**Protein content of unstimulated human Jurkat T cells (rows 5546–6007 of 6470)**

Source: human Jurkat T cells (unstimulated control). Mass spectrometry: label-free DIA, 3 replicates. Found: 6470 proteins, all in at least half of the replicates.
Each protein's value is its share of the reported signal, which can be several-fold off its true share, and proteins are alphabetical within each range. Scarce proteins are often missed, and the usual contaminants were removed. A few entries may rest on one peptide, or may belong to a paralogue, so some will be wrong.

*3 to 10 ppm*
Gene	Protein name
ABCC4	ATP-binding cassette sub-family C member 4
ABHD5	1-acylglycerol-3-phosphate O-acyltransferase ABHD5
ABHD6	Monoacylglycerol lipase ABHD6
ABL2	Tyrosine-protein kinase ABL2
ACY1	Aminoacylase-1
AFDN	Afadin
AFF4	AF4/FMR2 family member 4
AFTPH	Aftiphilin
AGO3/AGO1	Protein argonaute-3
AGTPBP1	Cytosolic carboxypeptidase 1
AHNAK	Neuroblast differentiation-associated protein AHNAK
AKAP1	A-kinase anchor protein 1, mitochondrial
AKAP11	A-kinase anchor protein 11
AKAP13	A-kinase anchor protein 13
ALG10/ALG10B	Dol-P-Glc:Glc(2)Man(9)GlcNAc(2)-PP-Dol alpha-1,2-glucosyltransferase
ALKBH4	Alpha-ketoglutarate-dependent dioxygenase alkB homolog 4
ALKBH8	tRNA (carboxymethyluridine(34)-5-O)-methyltransferase ALKBH8
AMD1	S-adenosylmethionine decarboxylase proenzyme
ANAPC16	Anaphase-promoting complex subunit 16
ANKRD49	Ankyrin repeat domain-containing protein 49
ANXA3	Annexin A3
AP1G2	AP-1 complex subunit gamma-like 2
AP4M1	AP-4 complex subunit mu-1
AP5B1	AP-5 complex subunit beta-1
AP5S1	AP-5 complex subunit sigma-1
APAF1	Apoptotic protease-activating factor 1
APH1A	Gamma-secretase subunit APH-1A
APOL3	Apolipoprotein L3
ARHGAP11A	Rho GTPase-activating protein 11A
ARHGAP9	Rho GTPase-activating protein 9
ARK2N	Protein ARK2N
ARL5B	ADP-ribosylation factor-like protein 5B
ARV1	Protein ARV1
ASB3	Ankyrin repeat and SOCS box protein 3
ASDURF	ASNSD1 upstream open reading frame protein
ATF2	Cyclic AMP-dependent transcription factor ATF-2
ATF7IP	Activating transcription factor 7-interacting protein 1
ATG12	Ubiquitin-like protein ATG12
ATG4C	Cysteine protease ATG4C
ATP11B	Phospholipid-transporting ATPase IF
ATP13A3	Polyamine-transporting ATPase 13A3
ATP1A2	Sodium/potassium-transporting ATPase subunit alpha-2
ATR	Serine/threonine-protein kinase ATR
B3GALT6	Beta-1,3-galactosyltransferase 6
B3GLCT	Beta-1,3-glucosyltransferase
B4GALT7	Beta-1,4-galactosyltransferase 7
BBX	HMG box transcription factor BBX
BCAS3	BCAS3 microtubule associated cell migration factor
BCOR	BCL-6 corepressor
BEND5	BEN domain-containing protein 5
BLTP3A	Bridge-like lipid transfer protein family member 3A
BORCS8	BLOC-1-related complex subunit 8
BPGM	Bisphosphoglycerate mutase
BRF1	Transcription factor IIIB 90 kDa subunit
BRIP1	Fanconi anemia group J protein
BTN2A1	Butyrophilin subfamily 2 member A1
BTN3A3/BTN3A2	Butyrophilin subfamily 3 member A3
C3orf38	Uncharacterized protein C3orf38
CACNA1C	Voltage-dependent L-type calcium channel subunit alpha-1C
CALN1	Calcium-binding protein 8
CAMKK2	Calcium/calmodulin-dependent protein kinase kinase 2
CAMKMT	Calmodulin-lysine N-methyltransferase
CAMSAP1	Calmodulin-regulated spectrin-associated protein 1
CANT1	Soluble calcium-activated nucleotidase 1
CARD19	Caspase recruitment domain-containing protein 19
CARNMT1	Carnosine N-methyltransferase
CASC3	Protein CASC3
CASK	Peripheral plasma membrane protein CASK
CCDC59	Thyroid transcription factor 1-associated protein 26
CCDC85C	Coiled-coil domain-containing protein 85C
CCDC88A	Girdin
CCM2	Cerebral cavernous malformations 2 protein
CCNC	Cyclin-C
CD46	Membrane cofactor protein
CD6	T-cell differentiation antigen CD6
CD83	CD83 antigen
CDC25B	M-phase inducer phosphatase 2
CDC25C	M-phase inducer phosphatase 3
CDC7	Cell division cycle 7-related protein kinase
CDCA2	Cell division cycle-associated protein 2
CDIN1	CDAN1-interacting nuclease 1
CDK4	Cyclin-dependent kinase 4
CDKN1B	Cyclin-dependent kinase inhibitor 1B
CDYL	Chromodomain Y-like protein
CEBPE	CCAAT/enhancer-binding protein epsilon
CENPE	Centromere-associated protein E
CENPI	Centromere protein I
CENPQ	Centromere protein Q
CEP135	Centrosomal protein of 135 kDa
CEP192	Centrosomal protein of 192 kDa
CEP350	Centrosome-associated protein 350
CEP95	Centrosomal protein of 95 kDa
CFAP36	Cilia- and flagella-associated protein 36
CHN1	N-chimaerin
CLCA2	Calcium-activated chloride channel regulator 2
CLK1	Dual specificity protein kinase CLK1
CLYBL	Citramalyl-CoA lyase, mitochondrial
CMTR2	Cap-specific mRNA (nucleoside-2'-O-)-methyltransferase 2
CNOT8	CCR4-NOT transcription complex subunit 8
COA1	Cytochrome c oxidase assembly factor 1 homolog
COL1A2	Collagen alpha-2(I) chain
COX6A1	Cytochrome c oxidase subunit 6A1, mitochondrial
CP	Ceruloplasmin
CPTP	Ceramide-1-phosphate transfer protein
CRACR2A	EF-hand calcium-binding domain-containing protein 4B
CRAT	Carnitine O-acetyltransferase
CRTC2	CREB-regulated transcription coactivator 2
CSRP3	Cysteine and glycine-rich protein 3
CTBS	Di-N-acetylchitobiase
CYB561D2	Transmembrane reductase CYB561D2
CYB5R4	Cytochrome b5 reductase 4
D2HGDH	D-2-hydroxyglutarate dehydrogenase, mitochondrial
DAG1	Dystroglycan 1
DCAF15	DDB1- and CUL4-associated factor 15
DDHD1	Phospholipase DDHD1
DDX60	Probable ATP-dependent RNA helicase DDX60
DERL2	Derlin-2
DFFB	DNA fragmentation factor subunit beta
DGAT1	Diacylglycerol O-acyltransferase 1
DGKE	Diacylglycerol kinase epsilon
DHRS13	Dehydrogenase/reductase SDR family member 13
DHRS7B	Dehydrogenase/reductase SDR family member 7B
DIPK2A	Divergent protein kinase domain 2A
DNAJC1	DnaJ homolog subfamily C member 1
DNAJC14	DnaJ homolog subfamily C member 14
DNAJC16	DnaJ homolog subfamily C member 16
DPP7	Dipeptidyl peptidase 2
DPP8	Dipeptidyl peptidase 8
DROSHA	Ribonuclease 3
DUS1L	tRNA-dihydrouridine(16/17) synthase [NAD(P)(+)]-like
ECE1	Endothelin-converting enzyme 1
EDRF1	Erythroid differentiation-related factor 1
EFHD1	EF-hand domain-containing protein D1
EMB	Embigin
EME1	Structure-specific endonuclease subunit EME1
ERGIC2	Endoplasmic reticulum-Golgi intermediate compartment protein 2
ESCO2	N-acetyltransferase ESCO2
ESPL1	Separin
EXD2	Exonuclease 3'-5' domain-containing protein 2
F10	Coagulation factor X
FAM117A	Protein FAM117A
FAM177A1	Protein FAM177A1
FAM234A	Protein FAM234A
FAM234B	Protein FAM234B
FANCG	Fanconi anemia group G protein
FAS	Tumor necrosis factor receptor superfamily member 6
FASTKD3	FAST kinase domain-containing protein 3, mitochondrial
FBXL12	F-box/LRR-repeat protein 12
FBXL15	F-box/LRR-repeat protein 15
FBXL19	F-box/LRR-repeat protein 19
FBXO28	F-box only protein 28
FCHSD2	F-BAR and double SH3 domains protein 2
FLVCR1	Choline/ethanolamine transporter FLVCR1
FOXJ2	Forkhead box protein J2
FOXP4	Forkhead box protein P4
FXYD2	Sodium/potassium-transporting ATPase subunit gamma
FYCO1	FYVE and coiled-coil domain-containing protein 1
GALNT12	Polypeptide N-acetylgalactosaminyltransferase 12
GFRA1	GDNF family receptor alpha-1
GHDC	GH3 domain-containing protein
GIMAP7	GTPase IMAP family member 7
GKAP1	G kinase-anchoring protein 1
GOLM1	Golgi membrane protein 1
GORASP2	Golgi reassembly-stacking protein 2
GPAT4	Glycerol-3-phosphate acyltransferase 4
GPR107	Protein GPR107
GPS2	G protein pathway suppressor 2
GRAMD1A	Protein Aster-A
GSDME	Gasdermin-E
GTF2H5	General transcription factor IIH subunit 5
GTPBP10	GTP-binding protein 10
GUF1	Translation factor GUF1, mitochondrial
HABP2	Factor VII-activating protease
HABP4	Intracellular hyaluronan-binding protein 4
HACD1	Very-long-chain (3R)-3-hydroxyacyl-CoA dehydratase 1
HCFC2	Host cell factor 2
HECTD4	Probable E3 ubiquitin-protein ligase HECTD4
HELB	DNA helicase B
HIP1	Huntingtin-interacting protein 1
HMGCR	3-hydroxy-3-methylglutaryl-coenzyme A reductase
HSCB	Iron-sulfur cluster co-chaperone protein HscB
HSPA2	Heat shock-related 70 kDa protein 2
HSPBAP1	HSPB1-associated protein 1
ID1	DNA-binding protein inhibitor ID-1
ID3	DNA-binding protein inhibitor ID-3
IFI35	Interferon-induced 35 kDa protein
IFT22	Intraflagellar transport protein 22 homolog
IL16	Pro-interleukin-16
ING2	Inhibitor of growth protein 2
INIP	SOSS complex subunit C
INTS15	Integrator complex subunit 15
IRF2	Interferon regulatory factor 2
ITM2C	Integral membrane protein 2C
JADE2	E3 ubiquitin-protein ligase Jade-2
JMJD1C	Probable JmjC domain-containing histone demethylation protein 2C
JPH1	Junctophilin-1
KAT5	Histone acetyltransferase KAT5
KBTBD4	Kelch repeat and BTB domain-containing protein 4
KCTD1	BTB/POZ domain-containing protein KCTD1
KCTD9	BTB/POZ domain-containing protein KCTD9
KDM1B	Lysine-specific histone demethylase 2
KDM2B	Lysine-specific demethylase 2B
KHDC4	KH homology domain-containing protein 4
KIDINS220	Kinase D-interacting substrate of 220 kDa
KIF18A	Kinesin-like protein KIF18A
KIF21B	Kinesin-like protein KIF21B
KLF12	Krueppel-like factor 12
KLF13	Krueppel-like factor 13
KLHL11	Kelch-like protein 11
KPTN	KICSTOR complex protein kaptin
L3MBTL2	Lethal(3)malignant brain tumor-like protein 2
LCORL	Ligand-dependent nuclear receptor corepressor-like protein
LENG8	Leukocyte receptor cluster member 8
LMO1	Rhombotin-1
LMO4	LIM domain transcription factor LMO4
LPIN1	Phosphatidate phosphatase LPIN1
LRCH4	Leucine-rich repeat and calponin homology domain-containing protein 4
LRRC1	Leucine-rich repeat-containing protein 1
LRRC57	Leucine-rich repeat-containing protein 57
LSM11	U7 snRNA-associated Sm-like protein LSm11
MAF1	Repressor of RNA polymerase III transcription MAF1 homolog
MAGED1	Melanoma-associated antigen D1
MALSU1	Mitochondrial assembly of ribosomal large subunit protein 1
MAPDA	N6-Methyl-AMP deaminase
MASTL	Serine/threonine-protein kinase greatwall
MBD4	Methyl-CpG-binding domain protein 4
MBIP	MAP3K12-binding inhibitory protein 1
MBTD1/L3MBTL2	MBT domain-containing protein 1
MCRIP2	MAPK regulated corepressor interacting protein 2
MED31	Mediator of RNA polymerase II transcription subunit 31
MEF2D	Myocyte-specific enhancer factor 2D
MGST3	Glutathione S-transferase 3, mitochondrial
Mgu	Uroporphyrinogen-III synthase
MICU2	Calcium uptake protein 2, mitochondrial
MKNK1	MAP kinase-interacting serine/threonine-protein kinase 1
MLYCD	Malonyl-CoA decarboxylase, mitochondrial
MMP24OS	Protein MMP24OS
MMS22L	Protein MMS22-like
MNX1	Motor neuron and pancreas homeobox protein 1
MORC2	ATPase MORC2
MRPL16	Large ribosomal subunit protein uL16m
MRPL33	Large ribosomal subunit protein bL33m
MTFMT	Methionyl-tRNA formyltransferase, mitochondrial
MTFR2	Mitochondrial fission regulator 2
MTIF2	Translation initiation factor IF-2, mitochondrial
MTIF3	Translation initiation factor IF-3, mitochondrial
MTM1	Myotubularin
MTMR3	Phosphatidylinositol-3,5-bisphosphate 3-phosphatase MTMR3
MTNAP1	Mitochondrial nucleoid-associated protein 1
MTRR	Methionine synthase reductase
MYBL2	Myb-related protein B
MYCBP2	E3 ubiquitin-protein ligase MYCBP2
MYO5A	Unconventional myosin-Va
MYO9B	Unconventional myosin-IXb
MYSM1	Deubiquitinase MYSM1
N4BP1	NEDD4-binding protein 1
N4BP2	NEDD4-binding protein 2
NAB2	NGFI-A-binding protein 2
NADK	NAD kinase
NBEAL2	Neurobeachin-like protein 2
NCOR2	Nuclear receptor corepressor 2
NDN	Necdin
NDUFAF8	NADH dehydrogenase [ubiquinone] 1 alpha subcomplex assembly factor 8
NEK1	Serine/threonine-protein kinase Nek1
NEK4	Serine/threonine-protein kinase Nek4
NEU3	Sialidase-3
NFATC3	Nuclear factor of activated T-cells, cytoplasmic 3
NKTR	NK-tumor recognition protein
NLRX1	NLR family member X1
NOA1	Nitric oxide-associated protein 1
NOTCH1	Neurogenic locus notch homolog protein 1
NOTCH3	Neurogenic locus notch homolog protein 3
NSD1	Histone-lysine N-methyltransferase, H3 lysine-36 specific
NUB1	NEDD8 ultimate buster 1
NUDT9	ADP-ribose pyrophosphatase, mitochondrial
NUFIP1	FMR1-interacting protein NUFIP1
NUS1	Dehydrodolichyl diphosphate synthase complex subunit NUS1
OMA1	Metalloendopeptidase OMA1, mitochondrial
OPLAH	5-oxoprolinase
ORAI1	Calcium release-activated calcium channel protein 1
OSTM1	Osteopetrosis-associated transmembrane protein 1
OTUD3	OTU domain-containing protein 3
OTUD5	OTU domain-containing protein 5
PAAT	ATPase PAAT
PAN2	PAN2-PAN3 deadenylation complex catalytic subunit PAN2
PANK4	4'-phosphopantetheine phosphatase
PARP10	Protein mono-ADP-ribosyltransferase PARP10
PARP9	Protein mono-ADP-ribosyltransferase PARP9
PARS2	Probable proline--tRNA ligase, mitochondrial
PDF	Peptide deformylase, mitochondrial
PGM5	Phosphoglucomutase-like protein 5
PGS1	CDP-diacylglycerol--glycerol-3-phosphate 3-phosphatidyltransferase, mitochondrial
PHACTR4	Phosphatase and actin regulator 4
PHAF1	Phagosome assembly factor 1
PHC1	Polyhomeotic-like protein 1
PHF20	PHD finger protein 20
PI4KB	Phosphatidylinositol 4-kinase beta
PIAS2	E3 SUMO-protein ligase PIAS2
PIK3CD	Phosphatidylinositol 4,5-bisphosphate 3-kinase catalytic subunit delta isoform
PITPNC1	Cytoplasmic phosphatidylinositol transfer protein 1
PLCB1	1-phosphatidylinositol 4,5-bisphosphate phosphodiesterase beta-1
PLCL2	Inactive phospholipase C-like protein 2
PLEKHG4	Puratrophin-1
PLGRKT	Plasminogen receptor (KT)
PLSCR1	Phospholipid scramblase 1
PMS1	PMS1 protein homolog 1
PNMA8A	Paraneoplastic antigen-like protein 8A
PNPLA8	Calcium-independent phospholipase A2-gamma
POLR3B	DNA-directed RNA polymerase III subunit RPC2
POLRMT	DNA-directed RNA polymerase, mitochondrial
POM121C/POM121	Nuclear envelope pore membrane protein POM 121C
POT1	Protection of telomeres protein 1
PPP1R12C	Protein phosphatase 1 regulatory subunit 12C
PPTC7	Protein phosphatase PTC7 homolog
PRKAR1B	cAMP-dependent protein kinase type I-beta regulatory subunit
PRXL2C	Peroxiredoxin-like 2C
PSRC1	Proline/serine-rich coiled-coil protein 1
PTPRS	Receptor-type tyrosine-protein phosphatase S
PXK	PX domain-containing protein kinase-like protein
RAB39B	Ras-related protein Rab-39B
RAB3A	Ras-related protein Rab-3A
RAD17	Cell cycle checkpoint protein RAD17
RALGAPA2	Ral GTPase-activating protein subunit alpha-2
RAPGEF1	Rap guanine nucleotide exchange factor 1
RB1CC1	RB1-inducible coiled-coil protein 1
RBM42	RNA-binding protein 42
RC3H1	Roquin-1
RESF1	Retroelement silencing factor 1
RFWD3	E3 ubiquitin-protein ligase RFWD3
RFX2/RFX3	DNA-binding protein RFX2
RFX5	DNA-binding protein RFX5
RGP1	RAB6A-GEF complex partner protein 2
RHOH	Rho-related GTP-binding protein RhoH
RINT1	RAD50-interacting protein 1
RLIM	E3 ubiquitin-protein ligase RLIM
RNASEL	2-5A-dependent ribonuclease
RNF4	E3 ubiquitin-protein ligase RNF4
RPF2	Ribosome production factor 2 homolog
RPS6KB2	Ribosomal protein S6 kinase beta-2
RREB1	Ras-responsive element-binding protein 1
RRN3	RNA polymerase I-specific transcription initiation factor RRN3
RSPRY1	RING finger and SPRY domain-containing protein 1
RTTN	Rotatin
SAMSN1	SAM domain-containing protein SAMSN-1
SCARB1	Scavenger receptor class B member 1
SCARB2	Lysosome membrane protein 2
SCOC	Short coiled-coil protein
SEPSECS	O-phosphoseryl-tRNA(Sec) selenium transferase
SERINC1	Serine incorporator 1
SESN2	Sestrin-2
SETX	Probable helicase senataxin
SEZ6L2	Seizure 6-like protein 2
SH3BP5L	SH3 domain-binding protein 5-like
SIAH1	E3 ubiquitin-protein ligase SIAH1
SIN3B	Paired amphipathic helix protein Sin3b
SIPA1L1	Signal-induced proliferation-associated 1-like protein 1
SIRPG	Signal-regulatory protein gamma
SIRT3	NAD-dependent protein deacetylase sirtuin-3, mitochondrial
SLA	Src-like-adapter
SLC18B1	MFS-type transporter SLC18B1
SLC25A32	Solute carrier family 25 member 32
SLC27A2	Long-chain fatty acid transport protein 2
SLC2A3/SLC2A14	Solute carrier family 2, facilitated glucose transporter member 3
SLC35B1	Solute carrier family 35 member B1
SLC38A1	Sodium-coupled neutral amino acid symporter 1
SLC38A7	Sodium-coupled neutral amino acid transporter 7
SLC39A1	Zinc transporter ZIP1
SLC9A6	Sodium/hydrogen exchanger 6
SMARCAL1	SWI/SNF-related matrix-associated actin-dependent regulator of chromatin subfamily A-like protein 1
SMDT1	Essential MCU regulator, mitochondrial
SMG8	Nonsense-mediated mRNA decay factor SMG8
SMIM7	Small integral membrane protein 7
SMPD2	Sphingomyelin phosphodiesterase 2
SPATS2	Spermatogenesis-associated serine-rich protein 2
SPDL1	Protein Spindly
SPECC1L	Cytospin-A
SRF	Serum response factor
SS18L1	Calcium-responsive transactivator
STARD3	StAR-related lipid transfer protein 3
STIL	SCL-interrupting locus protein
STIM2	Stromal interaction molecule 2
STK17B	Serine/threonine-protein kinase 17B
STMN3	Stathmin-3
STX2	Syntaxin-2
TAF1	Transcription initiation factor TFIID subunit 1
TANC1	Protein TANC1
TAPBPL	Tapasin-related protein
TATDN2	3'-5' RNA nuclease TATDN2
TBC1D22B	TBC1 domain family member 22B
TBPL1	TATA box-binding protein-like 1
TESC	Calcineurin B homologous protein 3
THAP4	Peroxynitrite isomerase THAP4
THTPA	Thiamine-triphosphatase
TK2	Thymidine kinase 2, mitochondrial
TLE4	Transducin-like enhancer protein 4
TLK1	Serine/threonine-protein kinase tousled-like 1
TMBIM6	Bax inhibitor 1
TMCO6	Transmembrane and coiled-coil domain-containing protein 6
TMEM131L	Transmembrane protein 131-like
TMEM258	Dolichyl-diphosphooligosaccharide--protein glycosyltransferase subunit TMEM258
TMEM259	Membralin
TMEM268	Transmembrane protein 268
TMEM41A	Transmembrane protein 41A
TMEM41B	Transmembrane protein 41B
TMUB2	Transmembrane and ubiquitin-like domain-containing protein 2
TOR2A	Torsin-2A
TOR3A	Torsin-3A
TP53BP2	Apoptosis-stimulating of p53 protein 2
TRAF4	TNF receptor-associated factor 4
TRAPPC11	Trafficking protein particle complex subunit 11
TRIM14	Tripartite motif-containing protein 14
TRIOBP	TRIO and F-actin-binding protein
TRMT13	tRNA:m(4)X modification enzyme TRM13 homolog
TSC1	Hamartin
TSC22D2	TSC22 domain family protein 2
TTC39C	Tetratricopeptide repeat protein 39C
TUBE1	Tubulin epsilon chain
TUBGCP5	Gamma-tubulin complex component 5
TXNRD2	Thioredoxin reductase 2, mitochondrial
UBASH3A	Ubiquitin-associated and SH3 domain-containing protein A
UBR3	E3 ubiquitin-protein ligase UBR3
ULBP2	UL16-binding protein 2
ULK3	Serine/threonine-protein kinase ULK3
USP12/USP46	Ubiquitin carboxyl-terminal hydrolase 12
USP20	Ubiquitin carboxyl-terminal hydrolase 20
USP30	Ubiquitin carboxyl-terminal hydrolase 30
USP33	Ubiquitin carboxyl-terminal hydrolase 33
VASP	Vasodilator-stimulated phosphoprotein
VEZF1	Vascular endothelial zinc finger 1
VPS39	Vam6/Vps39-like protein
VPS41	Vacuolar protein sorting-associated protein 41 homolog
VWA5A	von Willebrand factor A domain-containing protein 5A
WARS2	Tryptophan--tRNA ligase, mitochondrial
WDR45B	WD repeat domain phosphoinositide-interacting protein 3
WDR47	WD repeat-containing protein 47
WDR59	GATOR2 complex protein WDR59
WDR81	WD repeat-containing protein 81
WDTC1	WD and tetratricopeptide repeats protein 1
WFS1	Wolframin
WIZ	Protein Wiz
XPR1	Solute carrier family 53 member 1
ZBED4	Zinc finger BED domain-containing protein 4
ZBTB1	Zinc finger and BTB domain-containing protein 1
ZBTB21	Zinc finger and BTB domain-containing protein 21
ZBTB40	Zinc finger and BTB domain-containing protein 40
ZCCHC7	Zinc finger CCHC domain-containing protein 7
ZDHHC17	Palmitoyltransferase ZDHHC17
ZDHHC24	Probable palmitoyltransferase ZDHHC24
ZER1	Protein zer-1 homolog
ZFP82	Zinc finger protein 82 homolog
ZHX1	Zinc fingers and homeoboxes protein 1
ZMIZ2	Zinc finger MIZ domain-containing protein 2
ZNF106	Zinc finger protein 106
ZNF136/ZNF121/ZNF124/…	Zinc finger protein 136
ZNF143	Zinc finger protein 143
ZNF362/ZNF384	Zinc finger protein 362
ZNF627	Zinc finger protein 627
ZNF629	Zinc finger protein 629
ZNF639	Zinc finger protein 639
ZNFX1	NFX1-type zinc finger-containing protein 1
ZNRF1	E3 ubiquitin-protein ligase ZNRF1
ZZZ3	ZZ-type zinc finger-containing protein 3